## Aatf – Protein AATF in Mus musculus

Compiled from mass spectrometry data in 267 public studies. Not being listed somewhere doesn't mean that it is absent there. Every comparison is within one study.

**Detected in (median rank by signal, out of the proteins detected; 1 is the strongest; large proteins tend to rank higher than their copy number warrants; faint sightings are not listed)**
  MIN6 cells [no. 690 of 8300 (1 study)]
  E0771 cells [no. 750 of 6000 (1 study)]
  ML-1 cells [no. 1100 of 7000 (1 study)]
  activated CD4+ T cells [no. 940 of 4600 (2 studies, 900 to 970)]
  fetal liver HSPCs [no. 920 of 3800 (1 study)]
  BV-2 cells [no. 1200 of 6100 (4 studies, 420 to 3000)]
  Neuro-2a cells [no. 1300 of 6900 (3 studies, 1100 to 1600)]
  spermatocytes [no. 1300 of 7000 (1 study)]
  gastruloids [no. 1100 of 5000 (1 study)]
  pluripotent stem cells [no. 1400 of 7000 (1 study)]
  Th2 cells [no. 1500 of 7200 (2 studies, 1000 to 1900)]
  BMA3.1A7 cells [no. 1300 of 5500 (1 study)]
  CD8+ T cells [no. 1500 of 6500 (14 studies, middle half 1300 to 1700)]
  embryonic stem cells [no. 1300 of 4900 (26 studies, middle half 1000 to 1600)]
  hepatoma cells [no. 1700 of 8600 (1 study)]
  spermatogonia [no. 1500 of 5900 (2 studies, 1200 to 1800)]
  muscle satellite cells [no. 1000 of 2700 (1 study)]
  LLC cells [no. 1500 of 5500 (1 study)]
  activated B cells [no. 1800 of 7800 (2 studies, 1300 to 2300)]
  CLU177 cells [no. 1300 of 4100 (1 study)]
  lung tumor-derived cells [no. 890 of 1800 (1 study)]
  LM3 cells [no. 1600 of 5800 (1 study)]
  naive CD8+ T cells [no. 1500 of 4700 (2 studies, 1200 to 1800)]
  B16-F10 cells [no. 1900 of 7400 (1 study)]
  Pfa1 cells [no. 1400 of 4100 (1 study)]
  T cells [no. 1700 of 6100 (3 studies, 1700 to 2800)]
  mammary tumor cells [no. 1100 of 2700 (1 study)]
  J774A.1 cells [no. 1700 of 5900 (1 study)]
  Ba/F3 cells [no. 1600 of 4900 (3 studies, 1500 to 2000)]
  Hoxb8 progenitor cells [no. 1600 of 4800 (1 study)]
  CGR8 cells [no. 1700 of 6000 (1 study)]
  spleen T cells [no. 1300 of 3300 (1 study)]
  colon epithelium (Mus musculus with Citrobacter rodentium) [no. 1900 of 6300 (1 study)]
  Th17 cells [no. 1600 of 4600 (2 studies, 1500 to 1700)]
  preCFU-E bone marrow progenitors [no. 1600 of 4400 (1 study)]
  blood progenitor cells [no. 2200 of 8300 (1 study)]
  IMG microglial cells [no. 2100 of 7700 (2 studies, 1400 to 2800)]
  Pfa1 embryonic fibroblasts [no. 1300 of 2800 (1 study)]
  small cell lung cancer cells [no. 2000 of 5700 (1 study)]
  head [no. 2000 of 5800 (1 study)]
  CD4+ T cells [no. 2200 of 7100 (7 studies, 1700 to 3300)]
  naive CD4+ T cells [no. 1600 of 3800 (3 studies, 1400 to 3100)]
  kidney medullary cells [no. 1700 of 4200 (1 study)]
  NIH-3T3 cells [no. 1900 of 5300 (6 studies, 1300 to 2800)]
  somites [no. 2300 of 7500 (1 study)]
  fibroblasts [no. 2200 of 6400 (2 studies, 1200 to 3100)]
  pancreatic cancer cells [no. 2300 of 7100 (1 study)]
  T-cell blasts [no. 1800 of 4100 (1 study)]
  mIMCD-3 cells [no. 1900 of 5100 (2 studies, 1300 to 2600)]
  muscle stem cells [no. 2100 of 5800 (2 studies, 1900 to 2300)]
  anterior presomitic mesoderm [no. 2400 of 7500 (1 study)]
  embryo [no. 2100 of 5700 (1 study)]
  activated splenocytes [no. 2000 of 5000 (1 study)]
  blastocyst [no. 1900 of 4400 (3 studies, 1300 to 1900)]
  pre-B cells [no. 1600 of 3100 (1 study)]
  tenocytes [no. 2300 of 6200 (1 study)]
  RAW264.7 cells [no. 2100 of 5100 (4 studies, 1500 to 3300)]
  cytotoxic T cells [no. 2400 of 6600 (5 studies, 1500 to 2400)]
  B cells [no. 2300 of 6000 (3 studies, 2000 to 2800)]
  posterior presomitic mesoderm [no. 2600 of 7400 (1 study)]
  immortalized macrophages [no. 2100 of 4900 (1 study)]
  CT26 cells [no. 1400 of 2100 (1 study)]
  bEnd.3 cells [no. 2300 of 5600 (1 study)]
  immortalized bone marrow-derived macrophages [no. 2000 of 4400 (5 studies, 1700 to 2400)]
  intestinal organoids [no. 2300 of 5300 (2 studies, 2000 to 2500)]
  spleen B cells [no. 2400 of 5900 (2 studies, 2100 to 2700)]
  lymph node T cells [no. 2700 of 7000 (1 study)]
  lung adenocarcinoma cells [no. 2400 of 5500 (1 study)]
  C2C12 cells [no. 2700 of 7200 (1 study)]
  preMegE bone marrow progenitors [no. 2100 of 4200 (1 study)]
  spinal cord neural stem cells [no. 2400 of 5400 (1 study)]
  osteoclasts [no. 1900 of 3400 (1 study)]
  MutuDC cells [no. 2700 of 6400 (1 study)]
  embryonic fibroblasts [no. 2400 of 5300 (20 studies, middle half 1500 to 3200)]
  embryo head [no. 2900 of 7400 (1 study)]
  iKras PDAC cells [no. 2500 of 5100 (1 study)]
  pancreatic cancer organoids [no. 2500 of 5100 (1 study)]
  gonadal white adipocytes [no. 3000 of 7600 (1 study)]
  neural stem cells [no. 2700 of 6000 (2 studies, 1200 to 4300)]
  lineage-negative bone marrow cells [no. 2200 of 4000 (1 study)]
  primary myoblasts [no. 2500 of 5000 (2 studies, 1400 to 3700)]
  Y1 cells [no. 2100 of 3400 (1 study)]
  induced regulatory T cells [no. 2200 of 3800 (1 study)]
  MEF cells [no. 2600 of 5100 (1 study)]
  MH22a cells [no. 2900 of 6300 (1 study)]
  colon epithelial cells [no. 2900 of 6200 (2 studies, 1500 to 4200)]
  bone marrow monocytes [no. 2300 of 4100 (1 study)]
  Hepa 1-6 cells [no. 3300 of 7800 (1 study)]
  γδT17 cells [no. 2900 of 6100 (1 study)]
  bone marrow inflammatory monocytes [no. 3100 of 6700 (1 study)]
  intestinal crypts [no. 2400 of 4100 (1 study)]
  natural killer cells [no. 2600 of 4600 (2 studies, 2500 to 2700)]
  cancer-associated fibroblasts [no. 2900 of 5500 (1 study)]
  round spermatids [no. 3300 of 7000 (1 study)]
  AML cells [no. 2900 of 5600 (1 study)]
  N9 microglia [no. 3100 of 6300 (1 study)]
  spleen [no. 3600 of 8200 (6 studies, 2100 to 5100)]
  ovary [no. 3500 of 7900 (1 study)]
  femur [no. 3200 of 6200 (1 study)]
  cortical neurons (Mus musculus with West Nile virus) [no. 2900 of 4800 (1 study)]
  hematopoietic progenitor cells [no. 3400 of 6600 (1 study)]
  thymus [no. 3700 of 7900 (2 studies, 3200 to 4200)]
  AML12 cells [no. 3200 of 5600 (2 studies, 2300 to 4000)]
  NSC-34 cells [no. 3400 of 6300 (1 study)]
  glomerulus [no. 3700 of 7400 (2 studies, 2300 to 5000)]
  bone marrow-derived macrophages [no. 3400 of 6400 (4 studies, 3300 to 4400)]
  bone marrow pro/pre-B cells [no. 2800 of 4200 (1 study)]
  neocortex [no. 3100 of 5100 (1 study)]
  forearm bone [no. 3400 of 6400 (1 study)]
  peritoneal mast cells [no. 3000 of 4700 (1 study)]
  pelvis [no. 3400 of 6100 (1 study)]
  brain [no. 4200 of 9400 (1 study)]
  GT1-7 cells [no. 2800 of 4200 (1 study)]
  peritoneal exudate cells [no. 3000 of 4700 (1 study)]
  colon [no. 4100 of 8800 (3 studies, 2200 to 5300)]
  hepatocytes [no. 3600 of 6600 (3 studies, 1800 to 5100)]
  podocytes [no. 3900 of 7400 (1 study)]
  testis [no. 4400 of 8900 (2 studies, 3800 to 4900)]
  spinal cord stem cell cultures [no. 3200 of 4900 (1 study)]
  microglia [no. 3800 of 6700 (6 studies, 1100 to 4600)]
  cortical neurons [no. 3500 of 5500 (4 studies, 2400 to 3600)]
  lung fibroblasts [no. 3900 of 7100 (1 study)]
  marginal zone B cells [no. 3400 of 4900 (1 study)]
  splenic marginal zone B cells [no. 3400 of 4900 (1 study)]
  liver [no. 4000 of 6600 (11 studies, middle half 3300 to 4700)]
  mast cells [no. 4000 of 6600 (1 study)]
  pancreatic epithelial cells [no. 3700 of 5400 (1 study)]
  paw skin [no. 4300 of 6900 (2 studies, 3500 to 5100)]
  retina [no. 4500 of 6800 (2 studies, 3900 to 5000)]
  spinal cord macrophages [no. 5100 of 8400 (1 study)]
  cerebellum [no. 4700 of 6900 (1 study)]
  kidney [no. 5400 of 8700 (2 studies, 3900 to 6900)]
  pancreatic islets [no. 5400 of 8500 (2 studies, 5300 to 5500)]
  intestinal epithelial cells [no. 5000 of 7300 (1 study)]
  glomeruli [no. 6200 of 9700 (1 study)]
  primary neurons [no. 6400 of 9200 (1 study)]

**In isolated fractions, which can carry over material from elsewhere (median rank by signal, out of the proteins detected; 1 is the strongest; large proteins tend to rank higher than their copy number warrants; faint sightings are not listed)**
  embryonic stem cells, mitotic chromosomes [no. 200 of 3100 (1 study)]
  embryonic stem cells, nucleus [no. 260 of 4900 (2 studies)]
  pluripotent stem cells, chromatin [no. 290 of 5600 (1 study)]
  C2C12 cells, nucleus [no. 500 of 5800 (1 study)]
  embryonic stem cells, chromatin [no. 420 of 3500 (5 studies, 160 to 490)]
  epiblast stem cells, chromatin [no. 700 of 4000 (1 study)]
  early differentiated embryonic stem cells, chromatin [no. 720 of 4200 (1 study)]
  forebrain excitatory neurons, nucleus [no. 590 of 2100 (1 study)]
  iKras PDAC cells, RNA-bound proteins (OOPS interface) [no. 610 of 2200 (1 study)]
  liver, nucleus [no. 700 of 2800 (1 study)]

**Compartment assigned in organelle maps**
  nucleus, non-chromatin [E14TG2a cells]

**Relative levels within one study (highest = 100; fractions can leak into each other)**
  blastocyst 100, morula 66, 8-cell embryo 45, 4-cell embryo 20, down to late 2-cell embryo 19
  BV-2 cells 100, microglia 40, cultured microglia 13
  paw skin 100, dorsal root ganglion 20, dorsal spinal cord 14
  fractions of neural stem cells: nucleus 100, whole 27, cytosol 25

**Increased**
  8-cell embryo vs 4-cell embryo [mouse oocytes and preimplantation embryos]: 2.2× (n=3)
  LPS + IL-4 stimulation vs naive [primary B cells from mouse lymph nodes, activated in culture]: 2.5× (n=3)
  activated vs naive [primary B cells from mouse lymph nodes]: 2.8× (n=3)
  LPS and IL-4 (24 h) vs naive [CD19+ B cells sorted from lymph nodes of adult C57BL/6 mice]: 2.1× (n=3)
  anti-CD40 + IL-4 (40 h) vs naive [B cells purified from lymph nodes of adult C57BL/6 mice]: 1.7× (n=3)
  anti-IgM + anti-CD40 (40 h) vs naive [B cells purified from lymph nodes of adult C57BL/6 mice]: 1.9× (n=3)
  anti-IgM + anti-CD40 + IL-4 (40 h) vs naive [B cells purified from lymph nodes of adult C57BL/6 mice]: 1.7× (n=3)
  anti-IgM + IL-4 (40 h) vs naive [B cells purified from lymph nodes of adult C57BL/6 mice]: 1.8× (n=3)
  blastocyst vs full-grown oocyte [blastocysts from C57BL/6J female x PWK/PhJ male mice, cultured in vitro from 8-cell embryos vs full-grown oocytes of C57BL/6J female mice]: quantified only in Blastocyst (n=2)
  leukemia with homozygous mutant IL7R vs control pro/pre-B cells [sorted CD45-intermediate B220-intermediate IgM-negative pro- and pre-B cell precursors from bone marrow of mice]: 1.6× (n=3)
  CD3/CD28 activation for 24 h vs non-stimulated, empty vector [primary CD4+ T cells from mice transduced with an empty vector]: 1.6× (n=4)
  CD3/CD28 activation for 48 h vs non-stimulated, empty vector [primary CD4+ T cells from mice transduced with an empty vector]: 1.9× (n=4)
  CD3/CD28 stimulation for 48 h vs not stimulated, Foxk1 knockout [CD8+ T cells from wild-type mice]: 1.9× (n=4)
  wild-type C. rodentium-attached cells (6 dpi) vs uninfected [EpCAM+ colonic epithelial cells sorted from distal colon of C57BL/6 mice]: 1.4× (n=3)
  CRM12 C. rodentium-attached cells (6 dpi) vs uninfected [EpCAM+ colonic epithelial cells sorted from distal colon of C57BL/6 mice]: 1.6× (n=3)
  Usp30 knockout vs wild type, IL-2 maintained [in vitro activated cytotoxic T lymphocytes from mouse, maintained in IL-2]: 1.5× (n=4)
  Usp30 knockout vs wild type, both restimulated with anti-CD3 for 4.5 h plus cycloheximide [in vitro activated cytotoxic T lymphocytes from mouse, maintained in IL-2]: 1.6× (n=4)
  CYLD-deficient vs wild-type, day 4 of reprogramming [mouse embryonic fibroblasts and early iPSC colonies during reprogramming with Yamanaka factors]: 2.1× (n=3)
  day 3 vs day 0 of reprogramming, wild-type [mouse embryonic fibroblasts and early iPSC colonies during reprogramming with Yamanaka factors]: 2.5× (n=3)
  Kras G12D induction (doxycycline 24 h) vs uninduced [RNA-crosslinked protein interface fraction (OOPS) of mouse iKras pancreatic ductal adenocarcinoma cells]: 1.5× (n=6)
  wild-type Citrobacter rodentium infection vs uninfected [intestinal epithelial cells isolated from the colon of mice]: 1.9× (n=2)
  ischemia-reperfusion injury vs sham, both on control diet [kidney of male mice]: 1.9× (n=3)
  liver-specific Lonp1 knockout vs wild type [liver of mice]: 2.7× (n=3)
  low arginine vs normal arginine medium, both with GCN2iB [mouse MBEC4 brain microvascular endothelial cells]: 1.5× (n=3)
  24 h activation with anti-CD3/CD28 vs resting, young mice [naive CD4+ T cells purified from spleens of mice]: 2.1× (n=3)
  valinomycin with oleic acid vs valinomycin alone [mouse NIH-3T3 fibroblasts]: quantified only in Valinomycin + oleic acid (n=3)
  siRNA knockdown vs negative control siRNA [cultured NG2-positive pericytes from mouse skin]: 1.6× (n=3)
  round spermatids vs late diplotene spermatocytes [sorted male germ cells from mouse testis]: 1.5× (n=3)

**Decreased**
  Myc knockout vs control [splenic follicular B cells from mice, sorted and activated in culture with anti-IgM and IL-4 for 24 h]: 1.6× (n=3)
  C. rodentium-attached vs non-attached cells, wild-type infection at 6 dpi [EpCAM+ colonic epithelial cells sorted from distal colon of C57BL/6 mice]: 1.9× (n=3)
  C. rodentium-attached vs non-attached cells, CRM12 infection at 6 dpi [EpCAM+ colonic epithelial cells sorted from distal colon of C57BL/6 mice]: 1.7× (n=3)
  oxaliplatin (50 uM, 48 h) vs vehicle [cultured dorsal root ganglion explants of adult wild-type mice]: 2× (n=4)
  oxaliplatin (25 uM, 48 h) vs vehicle [cultured dorsal root ganglion explants of adult wild-type mice]: 2× (n=4)
  day 4 neutrophils vs day 0 progenitors, control cells [neutrophils differentiated from mouse Hoxb8 cells for 4 days vs mouse Hoxb8 cell-derived progenitors, before differentiation]: 7.1× (n=3)
  differentiated enterocyte-like state (Wnt inhibition with IWP-2) vs crypt-like state (Wnt stimulation with CHIR99021) [mini-gut organoids grown from mouse Lgr5+ intestinal stem cells in Matrigel]: 6.4× (n=3)
  differentiated (Wnt inhibition, IWP-2) vs crypt-like (Wnt stimulation, CHIR99021) [mini-gut organoids grown in Matrigel from mouse Lgr5+ intestinal stem cells]: 6.4× (n=3)
  Slc33a1 knockout with empty vector vs Slc33a1 cDNA add-back [Slc33a1 knockout KPK mouse lung cancer cells]: 1.5× (n=3)
  bleomycin (21 days) vs PBS, in wild type [lung of adult C57BL/6J mice]: 1.4× (n=3)
  lorlatinib vs DMSO [mouse lung tumor-derived cells expressing Eml4-Alk variant 1]: 2.2× (n=4)
  E15.5 vs E14 [neocortex lysate of CD-1 mice]: 1.6× (n=3)
  postnatal day 10 vs day 5 [oocytes isolated from mouse ovaries]: 3.1× (n=6)
  IFN-γ activation vs resting [phagosomes isolated from RAW264.7 mouse macrophages]: 2.4× (n=3)
  cold (5 °C) vs thermoneutral (30 °C), 3 weeks [subcutaneous white adipose tissue of male C57BL/6J mice]: 2.1× (n=5)

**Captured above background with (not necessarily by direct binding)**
  Mta2-GFP pull-down vs untagged control pull-down [anti-GFP pull-downs from nuclear extracts of mouse E14 embryonic stem cells]: 2.1× (n=3, technical repeats)
  Mta2-GFP pull-down vs untagged control pull-down, both after Mbd3 deletion [anti-GFP pull-downs from nuclear extracts of mouse E14 embryonic stem cells]: 2.4× (n=3, technical repeats)
  flow-sorted mitotic chromosomes vs mitotic lysate pellet [mitotic lysate pellet of metaphase-arrested mouse E14Tg2a embryonic stem cells]: 6.3× (n=3)
  EU-labelled vs no-EU control, 6 h of NANOG degradation [EU-RNA click-chemistry pull-downs from mouse embryonic stem cells]: quantified only in EU 6 h (n=3)
  FLAG-Trnp1 pull-down vs untagged Trnp1 control [anti-FLAG pull-downs from nuclear extracts of mouse P19 cells expressing Trnp1]: 3.9× (n=3)
  EED pull-down from wild-type vs Eed knockout cells [anti-EED pull-downs from mouse trophoblast stem cells]: 3.4× (n=3)

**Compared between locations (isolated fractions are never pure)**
  lung vs liver, ZT7 [Mus musculus nuclear extract]: 5.9× lower (n=3)
  nucleus vs whole cell input [mouse neural stem cells]: 3.7× higher (n=4)
  nucleus vs cytosol [mouse neural stem cells]: 3.6× higher (n=4)
  preCFU-E vs preMegE, both wild type [Mus musculus]: 1.7× higher (n=3)
  TIS vs parental cell lysate [Mus musculus T-cell blasts]: quantified only in CD8 T cells (n=3)

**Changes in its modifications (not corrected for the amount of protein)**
  S283 and/or S287 and/or S288 phosphorylation (Q9JKX4): cisplatin (5 µM, 4 h) vs untreated [mouse embryonic stem cells grown in SILAC medium]: 19× lower (n=6)
  S288 phosphorylation (Q9JKX4): insulin (100 nM, 10 min) vs no insulin, in dexamethasone-treated cells [mouse 3T3-L1 adipocytes differentiated in culture]: 1.8× lower (n=4)
  S288 phosphorylation (Q9JKX4): dexamethasone vs untreated, both unstimulated [mouse 3T3-L1 adipocytes differentiated in culture]: 2.6× higher (n=4)
  T281 phosphorylation (Q9JKX4): BVD-523 vs no inhibitor, Erk1 R84S, day 3 [mouse NIH3T3 cell clones stably expressing human Erk1]: 2.6× higher (n=3)